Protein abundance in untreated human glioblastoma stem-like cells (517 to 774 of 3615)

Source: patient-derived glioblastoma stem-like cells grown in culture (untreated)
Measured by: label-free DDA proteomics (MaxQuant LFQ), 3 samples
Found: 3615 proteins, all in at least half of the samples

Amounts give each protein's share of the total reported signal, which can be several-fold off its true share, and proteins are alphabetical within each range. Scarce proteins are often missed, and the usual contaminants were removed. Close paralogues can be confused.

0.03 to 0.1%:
ACAT1 Acetyl-CoA acetyltransferase, mitochondrial
ACO2 Aconitate hydratase, mitochondrial
ALDH1B1 Aldehyde dehydrogenase X, mitochondrial
ANKMY2 Ankyrin repeat and MYND domain-containing protein 2
ATP5F1D ATP synthase F(1) complex subunit delta, mitochondrial
ATP5PO ATP synthase peripheral stalk subunit OSCP, mitochondrial
ATP6V1B2 V-type proton ATPase subunit B, brain isoform
ATXN10 Ataxin-10
CAMTA1 Calmodulin-binding transcription activator 1
CARS2 Probable cysteine--tRNA ligase, mitochondrial
CLIC4 Chloride intracellular channel protein 4
COX7A2 Cytochrome c oxidase subunit 7A2, mitochondrial
DECR1 2,4-dienoyl-CoA reductase [(3E)-enoyl-CoA-producing], mitochondrial
DNAJC8 DnaJ homolog subfamily C member 8
DUT Deoxyuridine 5'-triphosphate nucleotidohydrolase, mitochondrial
EIF2S3/EIF2S3B Eukaryotic translation initiation factor 2 subunit 3
EIF3L Eukaryotic translation initiation factor 3 subunit L
ELOB Elongin-B
EWSR1 RNA-binding protein EWS
FKBP4 Peptidyl-prolyl cis-trans isomerase FKBP4
GSR Glutathione reductase, mitochondrial
HSPB1 Heat shock protein beta-1
LAMP2 Lysosome-associated membrane glycoprotein 2
LSM3 U6 snRNA-associated Sm-like protein LSm3
LYPLA2 Acyl-protein thioesterase 2
MCM3 DNA replication licensing factor MCM3
NDUFA4 Cytochrome c oxidase subunit NDUFA4
NIPSNAP2 Protein NipSnap homolog 2
NUTF2 Nuclear transport factor 2
PAPSS1 Bifunctional 3'-phosphoadenosine 5'-phosphosulfate synthase 1
PEA15 Astrocytic phosphoprotein PEA-15
PRPF19 Pre-mRNA-processing factor 19
PSMA2 Proteasome subunit alpha type-2
PSPC1 Paraspeckle component 1
RAP1B/RAP1BL Ras-related protein Rap-1b
RCC2 Protein RCC2
RPS16 Small ribosomal subunit protein uS9
SAFB Scaffold attachment factor B1
THY1 Thy-1 membrane glycoprotein
TPM3 Tropomyosin 3
UQCRC2 Cytochrome b-c1 complex subunit 2, mitochondrial
UROD Uroporphyrinogen decarboxylase

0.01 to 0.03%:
ABCE1 ATP-binding cassette sub-family E member 1
ABHD10 Palmitoyl-protein thioesterase ABHD10, mitochondrial
ABRACL Costars family protein ABRACL
ACP1 Low molecular weight phosphotyrosine protein phosphatase
ACTBL2 Beta-actin-like protein 2
ACTL6A Actin-like protein 6A
ADSL Adenylosuccinate lyase
AK1 Adenylate kinase isoenzyme 1
AP1B1 AP-1 complex subunit beta-1
APMAP Adipocyte plasma membrane-associated protein
ARPC1A Actin-related protein 2/3 complex subunit 1A
ATP2A2 Sarcoplasmic/endoplasmic reticulum calcium ATPase 2
ATP5F1C ATP synthase F(1) complex subunit gamma, mitochondrial
ATP5ME ATP synthase F(0) complex subunit e, mitochondrial
ATP5PB ATP synthase peripheral stalk subunit b, mitochondrial
ATP5PD ATP synthase peripheral stalk subunit d, mitochondrial
ATP5PF ATP synthase peripheral stalk subunit F6, mitochondrial
ATP6V1A V-type proton ATPase catalytic subunit A
ATP6V1E1 V-type proton ATPase subunit E 1
BOLA2 BolA-like protein 2
BPNT2 Golgi-resident adenosine 3',5'-bisphosphate 3'-phosphatase
BTF3L4 Transcription factor BTF3 homolog 4
BUB3 Mitotic checkpoint protein BUB3
CAP1 Adenylyl cyclase-associated protein 1
CAPRIN1 Caprin-1
CBX5 Chromobox protein homolog 5
CDC37 Hsp90 co-chaperone Cdc37
CDC42 Cell division control protein 42 homolog
CFL2 Cofilin-2
CHCHD3 MICOS complex subunit MIC19
CHORDC1 Cysteine and histidine-rich domain-containing protein 1
CLTA Clathrin light chain A
CNDP2 Cytosolic non-specific dipeptidase
COPS8 COP9 signalosome complex subunit 8
COX5B Cytochrome c oxidase subunit 5B, mitochondrial
COX6C Cytochrome c oxidase subunit 6C
CPNE1 Copine-1
CPNE3 Copine-3
CRMP1 Dihydropyrimidinase-related protein 1
CSNK2B Casein kinase II subunit beta
CTSC Dipeptidyl peptidase 1
CYB5R3 NADH-cytochrome b5 reductase 3
DARS1 Aspartate--tRNA ligase, cytoplasmic
DCXR L-xylulose reductase
DDB1 DNA damage-binding protein 1
DDX17 Probable ATP-dependent RNA helicase DDX17
DDX21 Nucleolar RNA helicase 2
DEK Protein DEK
DHX15 ATP-dependent RNA helicase DHX15
DHX30 ATP-dependent RNA helicase DHX30
DLD Dihydrolipoyl dehydrogenase, mitochondrial
DLST Dihydrolipoyllysine-residue succinyltransferase component of 2-oxoglutarate dehydrogenase complex, mitochondrial
DNM2 Dynamin-2
ECHS1 Enoyl-CoA hydratase, mitochondrial
EFTUD2 116 kDa U5 small nuclear ribonucleoprotein component
EIF1AX/EIF1AY Eukaryotic translation initiation factor 1A, X-chromosomal
EIF2S2 Eukaryotic translation initiation factor 2 subunit 2
EIF3B Eukaryotic translation initiation factor 3 subunit B
EIF3D Eukaryotic translation initiation factor 3 subunit D
EIF3I Eukaryotic translation initiation factor 3 subunit I
EIF3K Eukaryotic translation initiation factor 3 subunit K
EIF4A3 Eukaryotic initiation factor 4A-III
EIF4B Eukaryotic translation initiation factor 4B
EIF4G1 Eukaryotic translation initiation factor 4 gamma 1
EIF5 Eukaryotic translation initiation factor 5
EIF5B Eukaryotic translation initiation factor 5B
EIF6 Eukaryotic translation initiation factor 6
EPRS1 Bifunctional glutamate/proline--tRNA ligase
ERLIN2 Erlin-2
ETFA Electron transfer flavoprotein subunit alpha, mitochondrial
FARSB Phenylalanine--tRNA ligase beta subunit
FBL rRNA 2'-O-methyltransferase fibrillarin
FKBP2 Peptidyl-prolyl cis-trans isomerase FKBP2
FUBP1 Far upstream element-binding protein 1
G6PD Glucose-6-phosphate 1-dehydrogenase
GAR1 H/ACA ribonucleoprotein complex subunit 1
GARS1 Glycine--tRNA ligase
GFPT1 Glutamine--fructose-6-phosphate aminotransferase [isomerizing] 1
GPD2 Glycerol-3-phosphate dehydrogenase, mitochondrial
GRPEL1 GrpE protein homolog 1, mitochondrial
GRSF1 G-rich sequence factor 1
GTPBP3 5-taurinomethyluridine-[tRNA] synthase subunit GTPB3, mitochondrial
HDGF Hepatoma-derived growth factor
HIGD2A HIG1 domain family member 2A, mitochondrial
HPRT1 Hypoxanthine-guanine phosphoribosyltransferase
IARS1 Isoleucine--tRNA ligase, cytoplasmic
IDH3A Isocitrate dehydrogenase [NAD] subunit alpha, mitochondrial
IGF2BP3 Insulin-like growth factor 2 mRNA-binding protein 3
IQGAP1 Ras GTPase-activating-like protein IQGAP1
ITPA Inosine triphosphate pyrophosphatase
JPT2 Jupiter microtubule associated homolog 2
LAMTOR1 Ragulator complex protein LAMTOR1
LAP3 Cytosol aminopeptidase
LIMA1 LIM domain and actin-binding protein 1
LIMK2 LIM domain kinase 2
LMNA Prelamin-A/C
LSM8 U6 snRNA-associated Sm-like protein LSm8
LUC7L2 Putative RNA-binding protein Luc7-like 2
LYAR Cell growth-regulating nucleolar protein
MANF Mesencephalic astrocyte-derived neurotrophic factor
MAP4 Microtubule-associated protein
MAPK1 Mitogen-activated protein kinase 1
MAPRE1 Microtubule-associated protein RP/EB family member 1
MCM2 DNA replication licensing factor MCM2
MCM6 DNA replication licensing factor MCM6
MFF Mitochondrial fission factor
MOGS Mannosyl-oligosaccharide glucosidase
MRPS30 Large ribosomal subunit protein mL65
MTAP S-methyl-5'-thioadenosine phosphorylase
MTCH2 Mitochondrial carrier homolog 2
MTHFD2 Bifunctional methylenetetrahydrofolate dehydrogenase/cyclohydrolase, mitochondrial
MYH10 Myosin-10
NAMPT Nicotinamide phosphoribosyltransferase
NAP1L4 Nucleosome assembly protein 1-like 4
NDUFA8 NADH dehydrogenase [ubiquinone] 1 alpha subcomplex subunit 8
NDUFB10 NADH dehydrogenase [ubiquinone] 1 beta subcomplex subunit 10
NES Nestin
NOP56 Nucleolar protein 56
NSDHL Sterol-4-alpha-carboxylate 3-dehydrogenase, decarboxylating
NSF Vesicle-fusing ATPase
NUP50 Nuclear pore complex protein Nup50
OAT Ornithine aminotransferase, mitochondrial
OTUB1 Ubiquitin thioesterase OTUB1
PAFAH1B2 Platelet-activating factor acetylhydrolase IB subunit alpha2
PBXIP1 Pre-B-cell leukemia transcription factor-interacting protein 1
PDAP1 28 kDa heat- and acid-stable phosphoprotein
PFAS Phosphoribosylformylglycinamidine synthase
PFN2 Profilin
PIR Pirin
PNP Purine nucleoside phosphorylase
PPM1G Protein phosphatase 1G
PPP1CA Serine/threonine-protein phosphatase PP1-alpha catalytic subunit
PPP1CB Serine/threonine-protein phosphatase PP1-beta catalytic subunit
PPP2R2A Serine/threonine-protein phosphatase 2A 55 kDa regulatory subunit B alpha isoform
PPT1 Palmitoyl-protein thioesterase 1
PRMT5 Protein arginine N-methyltransferase 5
PRPF3 U4/U6 small nuclear ribonucleoprotein Prp3
PRXL2A Peroxiredoxin-like 2A
PSAP Prosaposin
PSIP1 PC4 and SFRS1-interacting protein
PSMA3 Proteasome subunit alpha type-3
PSMA4 Proteasome subunit alpha type-4
PSMB5 Proteasome subunit beta type-5
PSMB7 Proteasome subunit beta type-7
PSMC3 26S proteasome regulatory subunit 6A
PSMD11 26S proteasome non-ATPase regulatory subunit 11
PSMD2 26S proteasome non-ATPase regulatory subunit 2
PSMD4 26S proteasome non-ATPase regulatory subunit 4
PSME3 Proteasome activator complex subunit 3
PSPH Phosphoserine phosphatase
PTCD1 Pentatricopeptide repeat-containing protein 1, mitochondrial
PYCR1 Pyrroline-5-carboxylate reductase 1, mitochondrial
RAB10 Ras-related protein Rab-10
RAB6A Ras-related protein Rab-6A
RAC1 Ras-related C3 botulinum toxin substrate 1
RAD23B UV excision repair protein RAD23 homolog B
RARS1 Arginine--tRNA ligase, cytoplasmic
RCN1 Reticulocalbin-1
RECQL5 ATP-dependent DNA helicase Q5
RNH1 Ribonuclease inhibitor
RPL30 Large ribosomal subunit protein eL30
RPL32 Large ribosomal subunit protein eL32
RPL38 Large ribosomal subunit protein eL38
RPS24 Small ribosomal subunit protein eS24
RSL1D1 Ribosomal L1 domain-containing protein 1
SARNP SAP domain-containing ribonucleoprotein
SEC61B Protein transport protein Sec61 subunit beta
SEPTIN6 Septin-6
SF1 Splicing factor 1
SF3A1 Splicing factor 3A subunit 1
SF3B1 Splicing factor 3B subunit 1
SFXN1 Sideroflexin-1
SLC25A4 ADP/ATP translocase 1
SLC25A6 ADP/ATP translocase 3
SLC3A2 Amino acid transporter heavy chain SLC3A2
SLIRP SRA stem-loop-interacting RNA-binding protein, mitochondrial
SNRNP200 U5 small nuclear ribonucleoprotein 200 kDa helicase
SNRPB2 U2 small nuclear ribonucleoprotein B''
SNRPD2 Small nuclear ribonucleoprotein Sm D2
SNX3 Sorting nexin-3
SOD2 Superoxide dismutase [Mn], mitochondrial
SON Protein SON
SRI Sorcin
SRM Spermidine synthase
SRP54 Signal recognition particle subunit SRP54
SRRM2 Serine/arginine repetitive matrix protein 2
SSR1 Translocon-associated protein subunit alpha
SSR4 Translocon-associated protein subunit delta
SSRP1 FACT complex subunit SSRP1
STRAP Serine-threonine kinase receptor-associated protein
STRBP Spermatid perinuclear RNA-binding protein
SUB1 Activated RNA polymerase II transcriptional coactivator p15
SUPT16H FACT complex subunit SPT16
THRAP3 Thyroid hormone receptor-associated protein 3
TIMM44 Mitochondrial import inner membrane translocase subunit TIM44
TMA7/TMA7B Translation machinery-associated protein 7
TMEM109 Voltage-gated monoatomic cation channel TMEM109
TMEM33 Transmembrane protein 33
TNPO3 Transportin-3
TOP1 DNA topoisomerase 1
TPD52L2 Tumor protein D54
TPP1 Tripeptidyl-peptidase 1
TPT1 Translationally-controlled tumor protein
TRAP1 Heat shock protein 75 kDa, mitochondrial
TRMT112 Multifunctional methyltransferase subunit TRM112-like protein
TSPO Translocator protein
TTC1 Tetratricopeptide repeat protein 1
TXNDC17 Thioredoxin domain-containing protein 17
TXNRD1 Thioredoxin reductase 1, cytoplasmic
U2SURP U2 snRNP-associated SURP motif-containing protein
UGP2 UTP--glucose-1-phosphate uridylyltransferase
USP14 Ubiquitin carboxyl-terminal hydrolase 14
VAPA Vesicle-associated membrane protein-associated protein A
VBP1 Prefoldin subunit 3
WDR1 WD repeat-containing protein 1
YARS1 Tyrosine--tRNA ligase, cytoplasmic